Cyclo(Leu-Pro)

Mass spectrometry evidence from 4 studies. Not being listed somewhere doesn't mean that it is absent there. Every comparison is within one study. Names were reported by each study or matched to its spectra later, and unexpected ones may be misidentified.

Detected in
- cultured cells (Haemophilus influenzae): 1 study
- jejunum lumen (Homo sapiens): 1 study
- urine (Homo sapiens): 1 study

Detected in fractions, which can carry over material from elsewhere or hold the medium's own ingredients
- cultured cells, culture medium (Eggerthella lenta): 1 study